Title: Vaccinia virus OPG145 Transcript termination protein OPG145

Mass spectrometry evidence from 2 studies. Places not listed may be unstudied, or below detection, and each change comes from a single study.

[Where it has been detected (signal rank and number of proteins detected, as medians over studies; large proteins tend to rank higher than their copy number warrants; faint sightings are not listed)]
* HFFF-TERT fibroblasts (Homo sapiens with Vaccinia virus) [#190 of 7200 (1 study)]

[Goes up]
* vaccinia virus 4 h vs 18 h mock, in human HFFF-TERT fibroblasts: 1.8-fold (n=3)
* vaccinia virus 6 h vs 18 h mock, in human HFFF-TERT fibroblasts: 6.3-fold (n=3)
* vaccinia virus 8 h vs 18 h mock, in human HFFF-TERT fibroblasts: 11-fold (n=3)
* vaccinia virus 12 h vs 18 h mock, in human HFFF-TERT fibroblasts: 15-fold (n=3); this study has 2 more such comparisons
* vvDD-IL15 vaccinia virus infection vs mock, in human PANC-1 pancreatic carcinoma cells: 6.7-fold (n=4)
* vvDD-IL2 vaccinia virus infection vs mock, in human PANC-1 pancreatic carcinoma cells: 5.3-fold (n=4)

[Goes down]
* MG132 (from 2 h after infection) vs no MG132, in vaccinia virus infection at 12 h, in human HFFF-TERT fibroblasts: 1.6-fold (n=3)